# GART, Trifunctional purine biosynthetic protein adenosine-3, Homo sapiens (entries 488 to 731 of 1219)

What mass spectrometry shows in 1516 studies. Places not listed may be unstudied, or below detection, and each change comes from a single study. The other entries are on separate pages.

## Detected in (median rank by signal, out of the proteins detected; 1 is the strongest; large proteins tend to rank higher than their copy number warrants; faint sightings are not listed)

  skin organoid epidermis | #850 of 7100 (1 study)
  bronchial epithelial cells (Homo sapiens with Severe acute respiratory syndrome coronavirus 2) | #750 of 5400 (1 study)
  HCC1937 cells | #650 of 4100 (1 study)
  naive T cells | #750 of 5400 (1 study)
  coronary artery endothelial cells | #640 of 3900 (4 studies, 410 to 780)
  thymus | #580 of 3100 (1 study)
  skeletal muscle myotubes | #610 of 3400 (2 studies, 330 to 890)
  bronchial epithelial cells (Homo sapiens with Severe acute respiratory syndrome-related coronavirus) | #770 of 5400 (1 study)
  AML blasts | #800 of 5800 (2 studies, 700 to 890)
  mobilized peripheral blood CD34+ cells | #950 of 8300 (1 study)
  pluripotent stem cell-derived neurons | #670 of 4100 (1 study)
  bone marrow mesenchymal stem cells | #660 of 4000 (3 studies, 210 to 1100)
  ocular surface | #420 of 1600 (1 study)
  nasal epithelium ALI culture (Homo sapiens with Severe acute respiratory syndrome coronavirus 2) | #690 of 4300 (1 study)
  midbrain organoids | #700 of 4400 (2 studies, 460 to 940)
  KM12 cells | #780 of 5500 (2 studies, 330 to 1200)
  foreskin fibroblasts | #580 of 3000 (3 studies, 480 to 1200)
  BJ fibroblasts | #530 of 2500 (1 study)
  monocytes (Homo sapiens with Zika virus) | #570 of 2800 (1 study)
  reticulocytes | #360 of 1200 (1 study)
  low-density neutrophils | #610 of 3200 (1 study)
  PANC-1 and stellate cell co-culture | #500 of 2200 (1 study)
  Caco-2 cells | #730 of 4500 (7 studies, 180 to 870)
  IMR-32 cells | #610 of 3200 (1 study)
  OVSAHO cells | #760 of 5000 (1 study)
  ARPE-19 cells | #880 of 6600 (2 studies, 840 to 920)
  cortical neurons | #500 of 2200 (1 study)
  ERα-CALUX cells | #750 of 4700 (1 study)
  NUGC-4 cells | #530 of 2300 (1 study)
  SEM cells | #990 of 8100 (1 study)
  nasal mucosa | #700 of 4000 (1 study)
  LN-18 cells | #520 of 2300 (1 study)
  telencephalic organoids | #850 of 5900 (1 study)
  colon organoids | #640 of 3300 (3 studies, 180 to 780)
  cardiac endothelial cells | #1000 of 8400 (1 study)
  stem cell-derived cardiomyocyte aggregates | #700 of 4000 (1 study)
  SK-N-BE(2)-C cells | #760 of 4700 (1 study)
  HMEC-1 cells | #640 of 3300 (1 study)
  colorectal tumor | #710 of 4000 (5 studies, 430 to 1300)
  Calu-3 cells | #960 of 7400 (2 studies, 870 to 1100)
  A549-ACE2 cells (Homo sapiens with Severe acute respiratory syndrome-related coronavirus) | #850 of 5700 (1 study)
  BPH1 cells | #450 of 1600 (1 study)
  monocyte-derived mature dendritic cells | #700 of 3900 (1 study)
  nasal epithelium ALI culture | #740 of 4300 (1 study)
  lung endothelial cells | #1000 of 8500 (1 study)
  kidney endothelial cells | #1000 of 8500 (1 study)
  HK-2 cells | #770 of 4600 (2 studies, 400 to 1100)
  tear fluid | #630 of 3000 (5 studies, 460 to 920)
  differentiated SH-SY5Y cells | #420 of 1300 (1 study)
  cardiac organoids | #840 of 5200 (2 studies, 510 to 1200)
  peripheral blood AML blasts | #870 of 5500 (1 study)
  choroid plexus organoids | #930 of 6300 (1 study)
  regulatory T cells | #650 of 3100 (1 study)
  vertebra | #890 of 5700 (1 study)
  skin tumor | #950 of 6500 (1 study)
  glioblastoma | #690 of 3400 (8 studies, middle half 580 to 760)
  SF188 cells | #620 of 2800 (1 study)
  bone marrow reticulocytes | #490 of 1700 (1 study)
  HFF-1 cells (Homo sapiens with Human betaherpesvirus 5) | #840 of 5100 (1 study)
  pancreatic stroma | #870 of 5300 (1 study)
  gingival fibroblasts (Homo sapiens with Human alphaherpesvirus 1) | #860 of 5200 (1 study)
  IMR-90 cells | #1000 of 7500 (1 study)
  T cells | #740 of 3900 (6 studies, 220 to 940)
  THP-1 cells (Homo sapiens with Mycobacterium marinum) | #660 of 3100 (1 study)
  liver endothelial cells | #1100 of 8400 (1 study)
  colorectal adenoma | #870 of 5200 (2 studies, 360 to 1400)
  SNU-387 cells | #960 of 6300 (2 studies, 760 to 1100)
  memory T cells | #900 of 5500 (1 study)
  conventional CD4+ T cells | #660 of 3000 (1 study)
  embryo | #420 of 1200 (1 study)
  olfactory neuroepithelial cells | #660 of 2900 (1 study)
  AGS cells | #880 of 5300 (3 studies, 490 to 1100)
  podocytes | #630 of 2700 (2 studies, 590 to 670)
  meibomian gland carcinoma cells | #750 of 3800 (1 study)
  ovarian carcinoma | #810 of 4400 (1 study)
  leukemic stem/progenitor cells | #1100 of 7800 (1 study)
  HFF-1 cells | #840 of 4700 (4 studies, 760 to 990)
  SK-OV-3 cells | #770 of 3900 (5 studies, 540 to 1700)
  lung tumor | #850 of 4700 (5 studies, 360 to 2200)
  mature monocyte-derived dendritic cells (Homo sapiens with human herpesvirus 2) | #770 of 3800 (1 study)
  epithelial cells | #660 of 2900 (1 study)
  articular chondrocytes | #1100 of 7200 (1 study)
  blastocyst | #950 of 5800 (1 study)
  MO3.13 cells | #530 of 1800 (4 studies, 160 to 860)
  patient-derived glioblastoma cells | #800 of 4100 (1 study)
  CD3+ T cells | #700 of 3100 (1 study)
  colon mucosa | #770 of 3700 (4 studies, 640 to 940)
  myoblasts | #650 of 2700 (2 studies, 460 to 850)
  adrenal gland | #1000 of 6300 (3 studies, 600 to 2300)
  iPSC-derived cardiomyocytes | #860 of 4600 (8 studies, middle half 630 to 1400)
  pancreas | #860 of 4500 (5 studies, 830 to 1800)
  MCF7-TR cells | #460 of 1300 (1 study)
  colon goblet cells | #1100 of 6800 (1 study)
  trophectoderm stem cells | #710 of 3000 (1 study)
  microglia | #1100 of 7200 (1 study)
  brain organoids (Homo sapiens with Oropouche virus) | #950 of 5200 (1 study)
  meninges | #730 of 3100 (1 study)
  peripheral blood mononuclear cells | #1000 of 5900 (5 studies, 570 to 1900)
  blood outgrowth endothelial cells | #1200 of 8300 (1 study)
  granulosa cells | #840 of 4000 (4 studies, 720 to 1400)
  monocyte-derived mature dendritic cells (Homo sapiens with Human alphaherpesvirus 2) | #820 of 3900 (1 study)
  umbilical cord blood | #620 of 2200 (1 study)
  jejunal enteroids | #1100 of 6700 (1 study)
  bronchial epithelial cells | #810 of 3700 (3 studies, 680 to 940)
  hCMEC/D3 cells | #990 of 5500 (2 studies, 920 to 1100)
  liver spheroids | #1000 of 5900 (1 study)
  iPSC-derived astrocytes | #1100 of 6800 (4 studies, 850 to 2500)
  colon | #890 of 4300 (8 studies, middle half 730 to 1100)
  stem cell-derived islets | #930 of 4700 (1 study)
  C3A cells | #800 of 3400 (1 study)
  iPSC-derived microglia | #940 of 4800 (4 studies, 520 to 1200)
  valve interstitial cells | #1200 of 7600 (1 study)
  dermal fibroblasts | #1000 of 5300 (10 studies, middle half 800 to 1400)
  pancreatic ductal adenocarcinoma xenograft (Homo sapiens with Mus musculus) | #730 of 2800 (1 study)
  HCA2 fibroblasts | #610 of 2000 (1 study)
  lung microvascular endothelial cells | #940 of 4600 (1 study)
  CD8+ T cells | #710 of 2600 (3 studies, 440 to 1400)
  bone marrow mesenchymal progenitor cells | #820 of 3500 (1 study)
  H1975 cells | #770 of 3000 (1 study)
  metastatic pancreatic ductal adenocarcinoma tumor | #1200 of 7000 (1 study)
  primary hepatocytes | #980 of 4900 (3 studies, 480 to 1200)
  left atrium | #1000 of 5300 (1 study)
  transplanted colon organoids | #970 of 4700 (1 study)
  dorsal subventricular zone | #390 of 770 (1 study)
  astrocytes (Homo sapiens with Severe acute respiratory syndrome coronavirus 2) | #1100 of 5600 (1 study)
  endothelial colony forming cells | #1300 of 8300 (1 study)
  monocyte-derived mature dendritic cells (Homo sapiens with Human alphaherpesvirus 1) | #890 of 3900 (1 study)
  kidney tubulointerstitium | #1200 of 6800 (1 study)
  HFF-1 cells (Homo sapiens with Monkeypox virus) | #790 of 3000 (1 study)
  macrophages | #870 of 3600 (2 studies, 810 to 930)
  pancreatic cancer cell lines | #860 of 3500 (1 study)
  CD4+ CAR-T cells | #1000 of 5100 (1 study)
  pancreatic tumor | #1000 of 5100 (4 studies, 890 to 1300)
  epidermis of skin equivalent | #890 of 3700 (1 study)
  OE33 cells | #990 of 4600 (2 studies, 630 to 1300)
  proximal tubular epithelial cells | #1200 of 6400 (1 study)
  glioblastoma tumor | #830 of 3100 (1 study)
  3D bone model | #860 of 3300 (1 study)
  kidney tubules | #1000 of 5000 (1 study)
  liver metastasis | #1200 of 7000 (1 study)
  rectal cancer | #940 of 4000 (1 study)
  HMC3 cells | #1300 of 8100 (2 studies, 140 to 2500)
  pancreatic ductal adenocarcinoma cells | #560 of 1400 (1 study)
  skull | #970 of 4200 (2 studies, 820 to 1100)
  Huh-7 Lunet cells | #780 of 2700 (1 study)
  CHP-212 cells | #650 of 1900 (1 study)
  astrocytes (Homo sapiens with Human immunodeficiency virus 1 with Severe acute respiratory syndrome coronavirus 2) | #1100 of 5600 (1 study)
  blood neutrophils | #940 of 3900 (8 studies, middle half 790 to 1400)
  prostate cancer organoids | #1300 of 7100 (1 study)
  iPSC-derived neural stem cells | #580 of 1500 (1 study)
  head and neck squamous cell carcinoma tumor | #1500 of 9200 (1 study)
  HFF cells infected with parasites (Toxoplasma gondii with Homo sapiens) | #960 of 4000 (1 study)
  right atrium | #1100 of 5200 (2 studies, 1000 to 1200)
  heart left ventricle | #1000 of 4300 (4 studies, 810 to 1800)
  high-grade glioma | #900 of 3500 (2 studies, 780 to 1000)
  exocrine pancreas | #1200 of 5800 (2 studies, 1000 to 1300)
  SGBS preadipocytes | #780 of 2600 (1 study)
  testis | #960 of 3900 (2 studies, 520 to 1400)
  bone marrow stromal cells | #820 of 2800 (2 studies, 570 to 1100)
  medial ganglionic eminence | #430 of 760 (1 study)
  HSMM-C3 cells | #990 of 4100 (1 study)
  iPSC-derived neural stem cells (Homo sapiens with Dengue virus) | #600 of 1500 (1 study)
  tumor interstitial fluid | #580 of 1400 (2 studies, 270 to 880)
  iPSC-derived midbrain dopaminergic neurons | #1300 of 6800 (2 studies, 1200 to 1300)
  KGN cells | #1000 of 4100 (3 studies, 460 to 1200)
  HEK293T cells (Homo sapiens with Human immunodeficiency virus 1) | #450 of 800 (1 study)
  cytotrophoblast progenitor cells | #860 of 2900 (1 study)
  skin-derived mast cells | #1000 of 4100 (1 study)
  maternal-fetal contact region | #560 of 1200 (1 study)
  HGEK-16 gingival keratinocytes (Homo sapiens with Aggregatibacter aphrophilus with Aggregatibacter actinomycetemcomitans) | #930 of 3300 (1 study)
  naive B cells | #930 of 3300 (2 studies, 610 to 1200)
  lateral ganglionic eminence | #450 of 770 (1 study)
  ReN-derived astrocytes | #780 of 2300 (1 study)
  entorhinal cortex | #1100 of 4800 (1 study)
  myoblasts (Homo sapiens with Zika virus) | #940 of 3300 (1 study)
  brain | #1100 of 4500 (4 studies, 780 to 1900)
  monocytes | #880 of 2900 (4 studies, 260 to 1500)
  brown adipocytes | #910 of 3100 (1 study)
  iPSC-derived macrophages | #1100 of 4500 (4 studies, 990 to 1500)
  iPSC-derived dopaminergic neurons | #1500 of 8800 (1 study)
  BeWo b30 cells | #1000 of 4000 (1 study)
  lung | #1000 of 4000 (8 studies, middle half 700 to 1200)
  mature monocyte-derived dendritic cells (Homo sapiens with human herpesvirus 1) | #1000 of 3800 (1 study)
  bone marrow | #1000 of 3800 (2 studies, 660 to 1400)
  iPSC-derived endothelial cells | #1400 of 6700 (1 study)
  cerebellar white matter | #500 of 890 (1 study)
  iPSC-derived neural stem cells (Homo sapiens with Zika virus) | #650 of 1500 (1 study)
  H1944 cells | #870 of 2700 (1 study)
  bone marrow mesenchymal stromal cells | #1200 of 4800 (2 studies, 740 to 1600)
  pancreatic neuroendocrine neoplasm | #1400 of 7000 (1 study)
  liver | #1200 of 4700 (21 studies, middle half 1000 to 1400)
  ascending colon | #800 of 2300 (1 study)
  aortic smooth muscle cells | #1200 of 5300 (1 study)
  adipose-derived stem cells | #940 of 3100 (1 study)
  HGEK-16 gingival keratinocytes (Homo sapiens with Aggregatibacter actinomycetemcomitans) | #980 of 3300 (1 study)
  breast cell lines | #820 of 2300 (1 study)
  OV231 cells | #1400 of 7200 (1 study)
  tear fluid and conjunctival cells | #560 of 1100 (1 study)
  OMM2.3 cells | #980 of 3300 (1 study)
  HGEK-16 gingival keratinocytes (Homo sapiens with Aggregatibacter aphrophilus) | #990 of 3300 (1 study)
  oral squamous cell carcinoma | #1200 of 4600 (1 study)
  hippocampal graft (Homo sapiens with Mus musculus) | #1500 of 7600 (1 study)
  subplate | #500 of 830 (1 study)
  cerebellar cortex | #490 of 790 (1 study)
  striatum | #510 of 840 (1 study)
  3D intestinal model | #580 of 1100 (1 study)
  hepatic stellate cells | #1400 of 6400 (1 study)
  monocyte-derived macrophages | #1200 of 4300 (9 studies, middle half 870 to 1400)
  HEK293T cells (Homo sapiens with Human immunodeficiency virus 2) | #500 of 820 (1 study)
  brainstem | #1100 of 4000 (1 study)
  RH36 cells | #1200 of 4300 (1 study)
  VL-17A cells | #1400 of 6100 (1 study)
  blood platelets | #910 of 2600 (4 studies, 610 to 1100)
  blood | #1000 of 3400 (1 study)
  double-positive cells | #1400 of 5800 (1 study)
  olfactory mucosa | #1000 of 3300 (1 study)
  pancreatic β-like cell spheroids | #880 of 2400 (1 study)
  cultured adipocytes | #1400 of 6000 (1 study)
  breast tumor | #1200 of 4100 (7 studies, 410 to 2000)
  bronchoalveolar lavage fluid | #1200 of 4600 (1 study)
  skin | #1100 of 3400 (9 studies, middle half 690 to 1100)
  ileum | #1100 of 3500 (1 study)
  thyroid gland | #1200 of 4100 (2 studies, 1000 to 1400)
  cardiac microtissue | #1100 of 3300 (1 study)
  pancreatic islets | #1300 of 4700 (3 studies, 660 to 1400)
  diffuse intrinsic pontine glioma cells | #950 of 2600 (1 study)
  left ventricle myocardium | #960 of 2700 (1 study)
  left ventricle | #1300 of 5000 (5 studies, 800 to 2100)
  fibroblasts (Homo sapiens with Human betaherpesvirus 5) | #1600 of 6900 (1 study)
  CD8+ T cell clones | #1000 of 2800 (1 study)
  MDA-MB-436 cells | #770 of 1600 (1 study)
  HGEK-16 gingival keratinocytes | #1100 of 3100 (1 study)
  teratoma | #1100 of 3400 (1 study)
  subcutaneous adipose tissue | #1300 of 4800 (2 studies, 820 to 1800)
  kidney | #1200 of 3900 (5 studies, 1000 to 2200)
  placental villi (Homo sapiens with Zika virus) | #1100 of 3200 (1 study)
  aortic valve | #1200 of 3800 (1 study)
  hepatocyte spheroids | #1100 of 3200 (3 studies, 980 to 1400)
  lung adenocarcinoma cells | #1600 of 7100 (2 studies, 750 to 2500)
  HCT-15 cells | #1500 of 5900 (2 studies, 420 to 2500)
  olfactory bulb | #1100 of 3000 (2 studies, 950 to 1200)
  OMM2.5 cells | #1100 of 3400 (1 study)
  prefrontal cortex | #1800 of 8500 (1 study)
  esophagus | #1000 of 2800 (6 studies, 410 to 2100)